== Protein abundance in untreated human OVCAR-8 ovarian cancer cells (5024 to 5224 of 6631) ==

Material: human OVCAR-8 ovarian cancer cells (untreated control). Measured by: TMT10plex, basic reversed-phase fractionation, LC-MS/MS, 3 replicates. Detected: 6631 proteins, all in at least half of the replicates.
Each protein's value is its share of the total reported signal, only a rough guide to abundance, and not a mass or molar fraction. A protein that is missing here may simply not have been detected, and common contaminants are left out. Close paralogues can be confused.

Rank	Symbol	Protein name	Share (ppm)
5024	IGSF8	Immunoglobulin superfamily member 8	21
5025	ANKZF1	tRNA endonuclease ANKZF1	21
5026	WDR41	WD repeat-containing protein 41	21
5027	EBAG9	Receptor-binding cancer antigen expressed on SiSo cells	21
5028	ELL	RNA polymerase II elongation factor ELL	21
5029	TRUB2	Pseudouridylate synthase TRUB2, mitochondrial	21
5030	SYT17	Synaptotagmin-17	21
5031	XIAP	E3 ubiquitin-protein ligase XIAP	21
5032	HOXC4	Homeobox protein Hox-C4	21
5033	MOB2	MOB kinase activator 2	20
5034	GGA3	ADP-ribosylation factor-binding protein GGA3	20
5035	STAG3	Cohesin subunit SA-3	20
5036	CYB5A	Cytochrome b5	20
5037	MRPL27	Large ribosomal subunit protein bL27m	20
5038	CLIC5/CLIC6	Chloride intracellular channel protein 5	20
5039	LIN7A/LIN7C	Protein lin-7 homolog A	20
5040	MED18	Mediator of RNA polymerase II transcription subunit 18	20
5041	POLR3D	DNA-directed RNA polymerase III subunit RPC4	20
5042	FAM169A	Soluble lamin-associated protein of 75 kDa	20
5043	NDUFB1	NADH dehydrogenase [ubiquinone] 1 beta subcomplex subunit 1	20
5044	DONSON	Protein downstream neighbor of Son	20
5045	THOC7	THO complex subunit 7	20
5046	TVP23B/TVP23C	Golgi apparatus membrane protein TVP23 homolog B	20
5047	METTL14	N(6)-adenosine-methyltransferase non-catalytic subunit METTL14	20
5048	ELF2	ETS-related transcription factor Elf-2	20
5049	NEK9	Serine/threonine-protein kinase Nek9	20
5050	IFT27	Intraflagellar transport protein 27 homolog	20
5051	ZFP64/ZNF189	Zinc finger protein 64	20
5052	RBMX2	RNA-binding motif protein, X-linked 2	20
5053	FAM32A	Protein FAM32A	20
5054	HLA-E	HLA class I histocompatibility antigen, alpha chain E	20
5055	CHKA	Choline kinase alpha	20
5056	FADS1	Acyl-CoA (8-3)-desaturase	20
5057	CWC25	Pre-mRNA-splicing factor CWC25 homolog	20
5058	TTL	Tubulin--tyrosine ligase	20
5059	KLF5	Krueppel-like factor 5	20
5060	KANK4/KANK2	KN motif and ankyrin repeat domain-containing protein 4	20
5061	UBQLN3/UBQLN4	Ubiquilin-3	20
5062	SLC35A4	SLC35A4 upstream open reading frame protein	20
5063	RXRB	Retinoic acid receptor RXR-beta	20
5064	EMC6	ER membrane protein complex subunit 6	20
5065	PAIP2	Polyadenylate-binding protein-interacting protein 2	20
5066	COX15	Heme A synthase COX15	20
5067	PDZD11	PDZ domain-containing protein 11	20
5068	MRPS21	Small ribosomal subunit protein bS21m	20
5069	LONP2	Lon protease homolog 2, peroxisomal	20
5070	TRAPPC11	Trafficking protein particle complex subunit 11	20
5071	BRD7	Bromodomain-containing protein 7	20
5072	COMMD1	COMM domain-containing protein 1	20
5073	RBMXL1	RNA binding motif protein, X-linked-like-1	20
5074	ITM2C	Integral membrane protein 2C	20
5075	MYO10	Unconventional myosin-X	20
5076	BTBD2/BTBD1	BTB/POZ domain-containing protein 2	20
5077	NCAPH2	Condensin-2 complex subunit H2	20
5078	TMTC3	Protein O-mannosyl-transferase TMTC3	20
5079	SDCBP	Syntenin-1	20
5080	SLC16A3	Monocarboxylate transporter 4	20
5081	PPT2	Lysosomal thioesterase PPT2	20
5082	NAGPA	N-acetylglucosamine-1-phosphodiester alpha-N-acetylglucosaminidase	20
5083	ZKSCAN8	Zinc finger protein with KRAB and SCAN domains 8	20
5084	NANP	N-acylneuraminate-9-phosphatase	20
5085	SPOUT1	28S rRNA (uridine-N(3))-methyltransferase	20
5086	RNF169	E3 ubiquitin-protein ligase RNF169	20
5087	ANAPC10	Anaphase-promoting complex subunit 10	20
5088	WASHC3	WASH complex subunit 3	20
5089	CD40	Tumor necrosis factor receptor superfamily member 5	20
5090	HYCC1	Hyccin	20
5091	GALNT14	Polypeptide N-acetylgalactosaminyltransferase 14	20
5092	ZFAT	Zinc finger protein ZFAT	20
5093	NDUFA2	NADH dehydrogenase [ubiquinone] 1 alpha subcomplex subunit 2	20
5094	UGGT2	UDP-glucose:glycoprotein glucosyltransferase 2	20
5095	MED8	Mediator of RNA polymerase II transcription subunit 8	20
5096	VPS33A	Vacuolar protein sorting-associated protein 33A	20
5097	MRPL53	Large ribosomal subunit protein mL53	20
5098	GNB1L	Guanine nucleotide-binding protein subunit beta-like protein 1	20
5099	APOL2	Apolipoprotein L2	20
5100	NAA40	N-alpha-acetyltransferase 40	20
5101	FBXO30	F-box only protein 30	19
5102	NQO2	Ribosyldihydronicotinamide dehydrogenase [quinone]	19
5103	AKT1S1	Proline-rich AKT1 substrate 1	19
5104	CSNK1D	Casein kinase I isoform delta	19
5105	TXNDC17	Thioredoxin domain-containing protein 17	19
5106	CHMP6	Charged multivesicular body protein 6	19
5107	MRPS16	Small ribosomal subunit protein bS16m	19
5108	KIF13A	Kinesin-like protein KIF13A	19
5109	NDUFB4	NADH dehydrogenase [ubiquinone] 1 beta subcomplex subunit 4	19
5110	RIC8B	Chaperone Ric-8B	19
5111	SP3	Transcription factor Sp3	19
5112	DNAJB14	DnaJ homolog subfamily B member 14	19
5113	MED25	Mediator of RNA polymerase II transcription subunit 25	19
5114	SAMD4B	Protein Smaug homolog 2	19
5115	SGPP1	Sphingosine-1-phosphate phosphatase 1	19
5116	TGFBRAP1	Transforming growth factor-beta receptor-associated protein 1	19
5117	ABHD11	sn-1-specific diacylglycerol lipase ABHD11	19
5118	OGFOD3	2-oxoglutarate and iron-dependent oxygenase domain-containing protein 3	19
5119	CPVL	Probable serine carboxypeptidase CPVL	19
5120	MMAB	Corrinoid adenosyltransferase MMAB	19
5121	LRRC57	Leucine-rich repeat-containing protein 57	19
5122	ACAP2	Arf-GAP with coiled-coil, ANK repeat and PH domain-containing protein 2	19
5123	MTRES1	Mitochondrial transcription rescue factor 1	19
5124	LENG1	Leukocyte receptor cluster member 1	19
5125	TMEM201	Transmembrane protein 201	19
5126	PPP3CB	Serine/threonine-protein phosphatase 2B catalytic subunit beta isoform	19
5127	MCCC1	Methylcrotonoyl-CoA carboxylase subunit alpha, mitochondrial	19
5128	KAT5	Histone acetyltransferase KAT5	19
5129	UBL7	Ubiquitin-like protein 7	19
5130	POMGNT2	Protein O-linked-mannose beta-1,4-N-acetylglucosaminyltransferase 2	19
5131	GHDC	GH3 domain-containing protein	19
5132	ACSL1	Long-chain-fatty-acid--CoA ligase 1	19
5133	C2orf76	UPF0538 protein C2orf76	19
5134	RBM24/RBM38	RNA-binding protein 24	19
5135	ATG2B	Autophagy-related protein 2 homolog B	19
5136	MIPEP	Mitochondrial intermediate peptidase	19
5137	LZTS1	Leucine zipper putative tumor suppressor 1	19
5138	DENND5B	DENN domain-containing protein 5B	19
5139	NBEAL2	Neurobeachin-like protein 2	19
5140	TMED5	Transmembrane emp24 domain-containing protein 5	19
5141	PIP4K2A	Phosphatidylinositol 5-phosphate 4-kinase type-2 alpha	19
5142	CMTR2	Cap-specific mRNA (nucleoside-2'-O-)-methyltransferase 2	19
5143	ELOVL5	Very long chain fatty acid elongase 5	19
5144	LPCAT4	Lysophospholipid acyltransferase LPCAT4	19
5145	DCLRE1B	5' exonuclease Apollo	19
5146	TMEM87B	Transmembrane protein 87B	19
5147	CREB1	Cyclic AMP-responsive element-binding protein 1	19
5148	RAB6B	Ras-related protein Rab-6B	19
5149	PTPN14	Tyrosine-protein phosphatase non-receptor type 14	19
5150	ANKRD11	Ankyrin repeat domain-containing protein 11	19
5151	BRIP1	Fanconi anemia group J protein	19
5152	DNAJB2	DnaJ homolog subfamily B member 2	19
5153	ZBTB21	Zinc finger and BTB domain-containing protein 21	19
5154	RAB29	Ras-related protein Rab-7L1	19
5155	SCO1	Protein SCO1 homolog, mitochondrial	19
5156	SLC25A4	ADP/ATP translocase 1	19
5157	N4BP1	NEDD4-binding protein 1	19
5158	TCEAL2	Transcription elongation factor A protein-like 2	19
5159	LRRC20	Leucine-rich repeat-containing protein 20	19
5160	RNASEH1	Ribonuclease H1	19
5161	F10	Coagulation factor X	19
5162	SENP1	Sentrin-specific protease 1	19
5163	SLC38A2	Sodium-coupled neutral amino acid symporter 2	19
5164	USP27X/USP22/USP51	Ubiquitin carboxyl-terminal hydrolase 27	19
5165	KCT2	Keratinocyte-associated transmembrane protein 2	18
5166	CLIC2	Chloride intracellular channel protein 2	18
5167	BST2	Bone marrow stromal antigen 2	18
5168	PIAS1	E3 SUMO-protein ligase PIAS1	18
5169	LMBRD1	Lysosomal cobalamin transport escort protein LMBD1	18
5170	YIPF4	Protein YIPF4	18
5171	CIR1	Corepressor interacting with RBPJ 1	18
5172	COL18A1	Collagen alpha-1(XVIII) chain	18
5173	SIL1	Nucleotide exchange factor SIL1	18
5174	LRRC8D	Volume-regulated anion channel subunit LRRC8D	18
5175	TXNRD2	Thioredoxin reductase 2, mitochondrial	18
5176	MMP1	Interstitial collagenase	18
5177	FMN2	Formin-2	18
5178	TIMM13	Mitochondrial import inner membrane translocase subunit Tim13	18
5179	TRAPPC12	Trafficking protein particle complex subunit 12	18
5180	LAYN	Layilin	18
5181	CENPS	Centromere protein S	18
5182	SLC2A6	Solute carrier family 2, facilitated glucose transporter member 6	18
5183	MOSPD2	Motile sperm domain-containing protein 2	18
5184	ANK3	Ankyrin-3	18
5185	CANT1	Soluble calcium-activated nucleotidase 1	18
5186	PISD	Phosphatidylserine decarboxylase proenzyme, mitochondrial	18
5187	CLCN7	H(+)/Cl(-) exchange transporter 7	18
5188	PLEKHG3	Pleckstrin homology domain-containing family G member 3	18
5189	PREX1	Phosphatidylinositol 3,4,5-trisphosphate-dependent Rac exchanger 1 protein	18
5190	MDP1	Magnesium-dependent phosphatase 1	18
5191	PBXIP1	Pre-B-cell leukemia transcription factor-interacting protein 1	18
5192	HINT2	Adenosine 5'-monophosphoramidase HINT2	18
5193	AGMAT	Guanidino acid hydrolase, mitochondrial	18
5194	MRPL42	Large ribosomal subunit protein mL42	18
5195	JADE1	Protein Jade-1	18
5196	KCTD14	BTB/POZ domain-containing protein KCTD14	18
5197	DPH7	Diphthine methyltransferase	18
5198	RIOK2	Serine/threonine-protein kinase RIO2	18
5199	RAB31	Ras-related protein Rab-31	18
5200	CHEK2	Serine/threonine-protein kinase Chk2	18
5201	TIMP3	Metalloproteinase inhibitor 3	18
5202	NAA20	N-alpha-acetyltransferase 20	18
5203	IFT43	Intraflagellar transport protein 43 homolog	18
5204	SNX24	Sorting nexin-24	18
5205	MICAL2	[F-actin]-monooxygenase MICAL2	18
5206	STK32C	Serine/threonine-protein kinase 32C	18
5207	FBXO28	F-box only protein 28	18
5208	P4HTM	Transmembrane prolyl 4-hydroxylase	18
5209	DCXR	L-xylulose reductase	18
5210	CYB561	Transmembrane ascorbate-dependent reductase CYB561	18
5211	DENND5A	DENN domain-containing protein 5A	18
5212	ERAP1	Endoplasmic reticulum aminopeptidase 1	18
5213	CA8	Carbonic anhydrase-related protein	18
5214	EXOSC4	Exosome complex component RRP41	18
5215	WIPI2	WD repeat domain phosphoinositide-interacting protein 2	18
5216	MBOAT2	Membrane-bound glycerophospholipid O-acyltransferase 2	18
5217	TSEN54	tRNA-splicing endonuclease subunit Sen54	18
5218	CAMKK2/CAMKK1	Calcium/calmodulin-dependent protein kinase kinase 2	18
5219	F8A1	40-kDa huntingtin-associated protein	18
5220	NOL4/NOL4L	Nucleolar protein 4	18
5221	GAP43	Neuromodulin	18
5222	EXOG	Nuclease EXOG, mitochondrial	18
5223	IRF3	Interferon regulatory factor 3	18
5224	UBL3	Ubiquitin-like protein 3	18